LOC100274696 Tetratricopeptide repeat (TPR)-containing protein in Zea mays [A0A804NGY1]

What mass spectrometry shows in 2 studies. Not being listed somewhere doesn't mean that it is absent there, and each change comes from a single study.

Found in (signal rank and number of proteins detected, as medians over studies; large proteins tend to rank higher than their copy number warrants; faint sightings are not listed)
- root [rank 740 of 5200 (1 study)]
- leaf [rank 960 of 1500 (1 study)]

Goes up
- leaves of popcorn maize seedlings of the osmotic-sensitive inbred line 1877-3; PEG osmotic stress vs control in sensitive line: 1.9x (n=3)